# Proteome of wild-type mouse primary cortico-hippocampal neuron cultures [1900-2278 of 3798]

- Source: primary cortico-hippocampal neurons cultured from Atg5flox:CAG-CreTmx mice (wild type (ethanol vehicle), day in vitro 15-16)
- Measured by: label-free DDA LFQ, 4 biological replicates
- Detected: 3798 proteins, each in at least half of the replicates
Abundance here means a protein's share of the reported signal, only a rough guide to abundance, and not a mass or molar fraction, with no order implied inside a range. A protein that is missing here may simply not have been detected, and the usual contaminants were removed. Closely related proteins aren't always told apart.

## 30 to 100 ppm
gene,name
Acsl1,Long-chain-fatty-acid--CoA ligase 1
Acss2,"Acetyl-coenzyme A synthetase, cytoplasmic"
Acyp1,Acylphosphatase-1
Agap2,"Arf-GAP with GTPase, ANK repeat and PH domain-containing protein 2"
Aip,AH receptor-interacting protein
Akap5,A-kinase anchor protein 5
Akt1,RAC-alpha serine/threonine-protein kinase
Akt3,RAC-gamma serine/threonine-protein kinase
Aldh1l2,Mitochondrial 10-formyltetrahydrofolate dehydrogenase
Aldh3a2,Aldehyde dehydrogenase family 3 member A2
Amer2,APC membrane recruitment protein 2
Aoc2/Aoc3,Amine oxidase [copper-containing] 2
Apba1,Amyloid-beta A4 precursor protein-binding family A member 1
Apeh,Acylamino-acid-releasing enzyme
Apip,Methylthioribulose-1-phosphate dehydratase
Arf6,ADP-ribosylation factor 6
Arfgap1,ADP-ribosylation factor GTPase-activating protein 1
Arl1,ADP-ribosylation factor-like protein 1
Arpp19,cAMP-regulated phosphoprotein 19
Arvcf,Splicing regulator ARVCF
Arxes2/Arxes1,Adipocyte-related X-chromosome expressed sequence 2
Astn1,Astrotactin-1
Atg3,Ubiquitin-like-conjugating enzyme ATG3
Atl2,Atlastin-2
Atl3,Atlastin-3
Atp6ap1,V-type proton ATPase subunit S1
B2m,Beta-2-microglobulin
Birc6,Dual E2 ubiquitin-conjugating enzyme/E3 ubiquitin-protein ligase BIRC6
Btf3,Transcription factor BTF3
Camk1,Calcium/calmodulin-dependent protein kinase type 1
Camk4,Calcium/calmodulin-dependent protein kinase type IV
Camsap1,Calmodulin-regulated spectrin-associated protein 1
Capn5,Calpain-5
Carhsp1,Calcium-regulated heat stable protein 1
Caskin1,Caskin-1
Ccdc6,Coiled-coil domain-containing protein 6
Cd99l2,CD99 antigen-like protein 2
Cdh6,Cadherin-6
Cfap36,Cilia- and flagella-associated protein 36
Chmp5,Charged multivesicular body protein 5
Clpp,"ATP-dependent Clp protease proteolytic subunit, mitochondrial"
Cnksr2,Connector enhancer of kinase suppressor of ras 2
Cnpy3,Protein canopy homolog 3
Cntfr,Ciliary neurotrophic factor receptor subunit alpha
Col1a2,Collagen alpha-2(I) chain
Cops7a,COP9 signalosome complex subunit 7a
Cops8,COP9 signalosome complex subunit 8
Coro7,Coronin-7
Cpsf6,Cleavage and polyadenylation specificity factor subunit 6
Creld1,Protein disulfide isomerase Creld1
Crip1,Cysteine-rich protein 1
Crocc,Rootletin
Cryzl1,Quinone oxidoreductase-like protein 1
Csnk1a1,Casein kinase I isoform alpha
Csnk1e,Casein kinase I isoform epsilon
Csnk2a2,Casein kinase II subunit alpha'
Dbt,"Lipoamide acyltransferase component of branched-chain alpha-keto acid dehydrogenase complex, mitochondrial"
Dglucy,"D-glutamate cyclase, mitochondrial"
Dlgap4,Disks large-associated protein 4
Dnajc7,DnaJ homolog subfamily C member 7
Dock3,Dedicator of cytokinesis protein 3
Dync2h1,Cytoplasmic dynein 2 heavy chain 1
Dynll2,"Dynein light chain 2, cytoplasmic"
Eea1,Early endosome antigen 1
Efnb2,Ephrin-B2
Eif5b,Eukaryotic translation initiation factor 5B
Elmo2,Engulfment and cell motility protein 2
Endod1,Endonuclease domain-containing 1 protein
Ero1a,ERO1-like protein alpha
Ethe1,"Persulfide dioxygenase ETHE1, mitochondrial"
Exoc3,Exocyst complex component 3
Exoc7,Exocyst complex component 7
Exoc8,Exocyst complex component 8
Exog,"Nuclease EXOG, mitochondrial"
Extl2,Exostosin-like 2
F3,Tissue factor
Faf2,FAS-associated factor 2
Fam114a2,Protein FAM114A2
Fam98b,Protein FAM98B
Fbxo41,F-box only protein 41
Fga,Fibrinogen alpha chain
Flii,Protein flightless-1 homolog
Fuca1,Tissue alpha-L-fucosidase
Fxr1,RNA-binding protein FXR1
Fxyd6,FXYD domain-containing ion transport regulator 6
Gad1,Glutamate decarboxylase 1
Gapvd1,GTPase-activating protein and VPS9 domain-containing protein 1
Gatd1,Glutamine amidotransferase-like class 1 domain-containing protein 1
Gipc1,PDZ domain-containing protein GIPC1
Gja1,Gap junction alpha-1 protein
Gldc,"Glycine dehydrogenase (decarboxylating), mitochondrial"
Gmppb,Mannose-1-phosphate guanylyltransferase catalytic subunit beta
Gng3,Guanine nucleotide-binding protein G(I)/G(S)/G(O) subunit gamma-3
Golm2,Protein GOLM2
Gpnmb,Transmembrane glycoprotein NMB
Grin1,"Glutamate receptor ionotropic, NMDA 1"
Gyg1,Glycogenin-1
H2az2/H2az1,Histone H2A.V
Hint2,Adenosine 5'-monophosphoramidase HINT2
Hip1,Huntingtin-interacting protein 1
Hk2,Hexokinase-2
Hmgb3,High mobility group protein B3
Hpcal4,Hippocalcin-like protein 4
Hspa13,Heat shock 70 kDa protein 13
Hspb1,Heat shock protein beta-1
Hspb8,Heat shock protein beta-8
Htra1,Serine protease HTRA1
Igsf3,Immunoglobulin superfamily member 3
Impact,Protein IMPACT
Inpp1,Inositol polyphosphate 1-phosphatase
Inpp4a,Inositol polyphosphate-4-phosphatase type I A
Iqgap2,Ras GTPase-activating-like protein IQGAP2
Itfg1,T-cell immunomodulatory protein
Itga1,Integrin alpha-1
Kcnab2,Voltage-gated potassium channel subunit beta-2
Kiaa0513,Uncharacterized protein KIAA0513
Kifap3,Kinesin-associated protein 3
Kit,Mast/stem cell growth factor receptor Kit
Lamtor5,Ragulator complex protein LAMTOR5
Lima1,LIM domain and actin-binding protein 1
Limch1,LIM and calponin homology domains-containing protein 1
Llgl1,Lethal(2) giant larvae protein homolog 1
Lnpk,Endoplasmic reticulum junction formation protein lunapark
Lsm14a,Protein LSM14 homolog A
Lss,Lanosterol synthase
M6pr,Cation-dependent mannose-6-phosphate receptor
Magi1,"Membrane-associated guanylate kinase, WW and PDZ domain-containing protein 1"
Man2b1,Lysosomal alpha-mannosidase
Map2k6,Dual specificity mitogen-activated protein kinase kinase 6
Mapk10,Mitogen-activated protein kinase 10
Mblac2,Acyl-coenzyme A thioesterase MBLAC2
Memo1,Protein MEMO1
Metap1,Methionine aminopeptidase 1
Mfn2,Mitofusin-2
Mmut,"Methylmalonyl-CoA mutase, mitochondrial"
Mpdu1,Mannose-P-dolichol utilization defect 1 protein
Mprip,Myosin phosphatase Rho-interacting protein
Mrps27,Small ribosomal subunit protein mS27
Msmo1,Methylsterol monooxygenase 1
Mtarc2,Mitochondrial amidoxime reducing component 2
Mtatp6,ATP synthase F(0) complex subunit a
Mtatp8,ATP synthase F(0) complex subunit 8
Mvd,Diphosphomevalonate decarboxylase
Naa10,N-alpha-acetyltransferase 10
Nasp,Nuclear autoantigenic sperm protein
Ndufs7,"NADH dehydrogenase [ubiquinone] iron-sulfur protein 7, mitochondrial"
Necap1,Adaptin ear-binding coat-associated protein 1
Nectin1,Nectin-1
Nedd8,Ubiquitin-like protein NEDD8
Nf1,Neurofibromin
Nfu1,"NFU1 iron-sulfur cluster scaffold homolog, mitochondrial"
Nit1,Deaminated glutathione amidase
Nlgn2,Neuroligin-2
Npepl1,Probable aminopeptidase NPEPL1
Npl,N-acetylneuraminate lyase
Nrbp1,Nuclear receptor-binding protein
Nrgn,Neurogranin
Nrxn3,Neurexin-3
Nup93,Nuclear pore complex protein Nup93
Nwd2,NACHT and WD repeat domain-containing protein 2
Ogfr,Opioid growth factor receptor
Pacs2,Phosphofurin acidic cluster sorting protein 2
Pbxip1,Pre-B-cell leukemia transcription factor-interacting protein 1
Pcnp,PEST proteolytic signal-containing nuclear protein
Pcyt1b,Choline-phosphate cytidylyltransferase B
Pde1a,"Dual specificity calcium/calmodulin-dependent 3',5'-cyclic nucleotide phosphodiesterase 1A"
Pde1b,"Dual specificity calcium/calmodulin-dependent 3',5'-cyclic nucleotide phosphodiesterase 1B"
Pds5a,Sister chromatid cohesion protein PDS5 homolog A
Pfas,Phosphoribosylformylglycinamidine synthase
Pgam5,"Serine/threonine-protein phosphatase PGAM5, mitochondrial"
Pgap1,GPI inositol-deacylase
Pgm2,Phosphopentomutase
Pgpep1,Pyroglutamyl-peptidase 1
Plcl2,Inactive phospholipase C-like protein 2
Plpp3,Phospholipid phosphatase 3
Plppr3,Phospholipid phosphatase-related protein type 3
Plxdc2,Plexin domain-containing protein 2
Pmpcb,Mitochondrial-processing peptidase subunit beta
Ppm1g,Protein phosphatase 1G
Ppp1r11,E3 ubiquitin-protein ligase PPP1R11
Ppp1r21,Protein phosphatase 1 regulatory subunit 21
Praf2,PRA1 family protein 2
Prkaca,cAMP-dependent protein kinase catalytic subunit alpha
Prkra,Interferon-inducible double-stranded RNA-dependent protein kinase activator A
Prnp,Major prion protein
Prpf8,Pre-mRNA-processing-splicing factor 8
Prpsap1,Phosphoribosyl pyrophosphate synthase-associated protein 1
Prrt2,Proline-rich transmembrane protein 2
Prxl2a,Peroxiredoxin-like 2A
Psme3,Proteasome activator complex subunit 3
Pten,"Phosphatidylinositol 3,4,5-trisphosphate 3-phosphatase and dual-specificity protein phosphatase PTEN"
Ptgr1,Prostaglandin reductase 1
Ptk7,Inactive tyrosine-protein kinase 7
Ptpra,Receptor-type tyrosine-protein phosphatase alpha
Puf60,Poly(U)-binding-splicing factor PUF60
Pycr3,Pyrroline-5-carboxylate reductase 3
Rab4a,Ras-related protein Rab-4A
Rab4b,Ras-related protein Rab-4B
Rab5a,Ras-related protein Rab-5A
Rab8a,Ras-related protein Rab-8A
Rabif,Guanine nucleotide exchange factor MSS4
Rac3,Ras-related C3 botulinum toxin substrate 3
Ranbp3,Ran-binding protein 3
Rap1gap,Rap1 GTPase-activating protein 1
Rasgrp2,RAS guanyl-releasing protein 2
Rbm8a,RNA-binding protein 8A
Rbmxl1,"RNA binding motif protein, X-linked-like-1"
Reep2,Receptor expression-enhancing protein 2
Rhog,Rho-related GTP-binding protein RhoG
Rnmt,mRNA cap guanine-N(7) methyltransferase
Rogdi,Protein rogdi homolog
Rpap1,RNA polymerase II-associated protein 1
Rpl38,Large ribosomal subunit protein eL38
Rragc,Ras-related GTP-binding protein C
RtcA,RNA 3'-terminal phosphate cyclase
S100a16,Protein S100-A16
Sarnp,SAP domain-containing ribonucleoprotein
Scamp3,Secretory carrier-associated membrane protein 3
Scd2/Scd3/Scd1,Stearoyl-CoA desaturase 2
Scg2,Secretogranin-2
Scn2a,Sodium channel protein type 2 subunit alpha
Sdc3,Syndecan-3
Sec23b,Protein transport protein Sec23B
Sec61a1,Protein transport protein Sec61 subunit alpha isoform 1
Sec61b,Protein transport protein Sec61 subunit beta
Sephs1,"Selenide, water dikinase 1"
Sez6l2,Seizure 6-like protein 2
Sf1,Splicing factor 1
Sf3a3,Splicing factor 3A subunit 3
Slc12a2,Solute carrier family 12 member 2
Slc12a4,Solute carrier family 12 member 4
Slc2a1,"Solute carrier family 2, facilitated glucose transporter member 1"
Slc39a10,Zinc transporter ZIP10
Slc4a10,Sodium-driven chloride bicarbonate exchanger
Slc6a11,Sodium- and chloride-dependent GABA transporter 3
Slc7a5,Large neutral amino acids transporter small subunit 1
Slc8a1,Sodium/calcium exchanger 1
Slirp,"SRA stem-loop-interacting RNA-binding protein, mitochondrial"
Smc1a,Structural maintenance of chromosomes protein 1A
Snap29,Synaptosomal-associated protein 29
Sort1,Sortilin
Spag9,C-Jun-amino-terminal kinase-interacting protein 4
Srp54,Signal recognition particle subunit SRP54
Srrt,Serrate RNA effector molecule homolog
Srsf1,Serine/arginine-rich splicing factor 1
Srsf3,Serine/arginine-rich splicing factor 3
Srsf7,Serine/arginine-rich splicing factor 7
Stoml2,"Stomatin-like protein 2, mitochondrial"
Stub1,E3 ubiquitin-protein ligase CHIP
Stxbp5,Syntaxin-binding protein 5
Sult4a1,Sulfotransferase 4A1
Syngr1,Synaptogyrin-1
Tax1bp3,Tax1-binding protein 3
Tbc1d24,TBC1 domain family member 24
Tceal3,Transcription elongation factor A protein-like 3
Tcerg1,Transcription elongation regulator 1
Timm50,Mitochondrial import inner membrane translocase subunit TIM50
Timp2,Metalloproteinase inhibitor 2
Tmed4,Transmembrane emp24 domain-containing protein 4
Tmem11,"Transmembrane protein 11, mitochondrial"
Tnks1bp1,182 kDa tankyrase-1-binding protein
Tomm22,Mitochondrial import receptor subunit TOM22 homolog
Tpd52,Tumor protein D52
Tprg1l,Tumor protein p63-regulated gene 1-like protein
Trappc3,Trafficking protein particle complex subunit 3
Tsc22d1,TSC22 domain family protein 1
Ttbk1,Tau-tubulin kinase 1
Ttyh1,Protein tweety homolog 1
Ttyh3,Protein tweety homolog 3
Tusc3,Dolichyl-diphosphooligosaccharide--protein glycosyltransferase subunit TUSC3
U2af1,Splicing factor U2AF 35 kDa subunit
Uap1l1,UDP-N-acetylhexosamine pyrophosphorylase-like protein 1
Ubl4a,Ubiquitin-like protein 4A
Ubxn1,UBX domain-containing protein 1
Ubxn6,UBX domain-containing protein 6
Usp4,Ubiquitin carboxyl-terminal hydrolase 4
Usp47,Ubiquitin carboxyl-terminal hydrolase 47
Vac14,Protein VAC14 homolog
Vgf,Neurosecretory protein VGF
Vmp1,Vacuole membrane protein 1
Vps16,Vacuolar protein sorting-associated protein 16 homolog
Vps18,Vacuolar protein sorting-associated protein 18 homolog
Vps25,Vacuolar protein-sorting-associated protein 25
Vps35l,VPS35 endosomal protein-sorting factor-like
Vps52,Vacuolar protein sorting-associated protein 52 homolog
Vti1b,Vesicle transport through interaction with t-SNAREs homolog 1B
Washc5,WASH complex subunit 5
Wbp2,WW domain-binding protein 2
Wdr26,WD repeat-containing protein 26
Wfs1,Wolframin
Zc2hc1a,Zinc finger C2HC domain-containing protein 1A
Znf207,BUB3-interacting and GLEBS motif-containing protein ZNF207

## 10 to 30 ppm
gene,protein
Adgrl3,Adhesion G protein-coupled receptor L3
Ak5,Adenylate kinase isoenzyme 5
Ampd3,AMP deaminase 3
Anp32e,Acidic leucine-rich nuclear phosphoprotein 32 family member E
Aplp1,Amyloid beta precursor like protein 1
Armc10,Armadillo repeat-containing protein 10
Bcan,Brevican core protein
Bicd2,Protein bicaudal D homolog 2
Bri3bp,BRI3-binding protein
C1qtnf3,Complement C1q tumor necrosis factor-related protein 3
Ccar1,Cell division cycle and apoptosis regulator protein 1
Clstn3,Calsyntenin-3
Coasy,Bifunctional coenzyme A synthase
Cspg5,Chondroitin sulfate proteoglycan 5
Cttnbp2,Cortactin-binding protein 2
Dcaf7,DDB1- and CUL4-associated factor 7
Dcun1d1,DCN1-like protein 1
Ddx42,ATP-dependent RNA helicase DDX42
Decr1,"2,4-dienoyl-CoA reductase [(3E)-enoyl-CoA-producing], mitochondrial"
Dmd,Dystrophin
Dnajc8,DnaJ homolog subfamily C member 8
Dpy30,Protein dpy-30 homolog
Eif1ax,"Eukaryotic translation initiation factor 1A, X-chromosomal"
Enpp5,Ectonucleotide pyrophosphatase/phosphodiesterase family member 5
Fads1,Acyl-CoA (8-3)-desaturase
Fgf12,Fibroblast growth factor 12
Fyn,Tyrosine-protein kinase Fyn
Gabra3,Gamma-aminobutyric acid receptor subunit alpha-3
Gcsh,"Glycine cleavage system H protein, mitochondrial"
Gfus,GDP-L-fucose synthase
Gnaz,Guanine nucleotide-binding protein G(z) subunit alpha
Gng12,Guanine nucleotide-binding protein G(I)/G(S)/G(O) subunit gamma-12
Gpc6,Glypican-6
Gripap1,GRIP1-associated protein 1
Grm5,Metabotropic glutamate receptor 5
Hcfc1,Host cell factor 1
Hnrnpul1,Heterogeneous nuclear ribonucleoprotein U-like protein 1
Hsd17b11,Estradiol 17-beta-dehydrogenase 11
Ipo4,Importin-4
Kdsr,3-ketodihydrosphingosine reductase
Lims1,LIM and senescent cell antigen-like-containing domain protein 1
Lin7a,Protein lin-7 homolog A
Madd,MAP kinase-activating death domain protein
Map2k2,Dual specificity mitogen-activated protein kinase kinase 2
Mark2,Serine/threonine-protein kinase MARK2
Ngef,Ephexin-1
Niban2,Protein Niban 2
Nipsnap3b,Protein NipSnap homolog 3B
Pcdhga4,Protocadherin gamma-A4
Pex19,Peroxisomal biogenesis factor 19
Pigt,GPI-anchor transamidase component PIGT
Pitpnm1,Membrane-associated phosphatidylinositol transfer protein 1
Plcg1,"1-phosphatidylinositol 4,5-bisphosphate phosphodiesterase gamma-1"
Plin3,Perilipin-3
Ppp1cc,Serine/threonine-protein phosphatase PP1-gamma catalytic subunit
Ppp2r5b,Serine/threonine-protein phosphatase 2A 56 kDa regulatory subunit beta isoform
Psme3ip1,PSME3-interacting protein
Ptgr3,Prostaglandin reductase-3
Ptpn1,Tyrosine-protein phosphatase non-receptor type 1
Ptrh2,"Peptidyl-tRNA hydrolase 2, mitochondrial"
Rab3b,Ras-related protein Rab-3B
Rab9a,Ras-related protein Rab-9A
Rabep1,Rab GTPase-binding effector protein 1
Rbfox1/Rbfox2,RNA binding protein fox-1 homolog 1
Rcn3,Reticulocalbin-3
Rexo2,"Oligoribonuclease, mitochondrial"
Rrbp1,Ribosome-binding protein 1
Sarm1,NAD(+) hydrolase SARM1
Sbf1,Myotubularin-related protein 5
Shank2,SH3 and multiple ankyrin repeat domains protein 2
Slc25a46,Mitochondrial outer membrane protein SLC25A46
Slc39a6,Zinc transporter ZIP6
Snrpa,U1 small nuclear ribonucleoprotein A
Snrpe,Small nuclear ribonucleoprotein E
Srpk2,SRSF protein kinase 2
Stk39,STE20/SPS1-related proline-alanine-rich protein kinase
Strip1,Striatin-interacting protein 1
Supt5h,Transcription elongation factor SPT5
Taok1,Serine/threonine-protein kinase TAO1
Them4,Acyl-coenzyme A thioesterase THEM4
Timm8b,Mitochondrial import inner membrane translocase subunit Tim8 B
Ube3c,Ubiquitin-protein ligase E3C
Ugdh,UDP-glucose 6-dehydrogenase
Ugt1a6,UDP-glucuronosyltransferase 1A6
Uqcr10,Cytochrome b-c1 complex subunit 9
Wdr48,WD repeat-containing protein 48
Ythdf1,YTH domain-containing family protein 1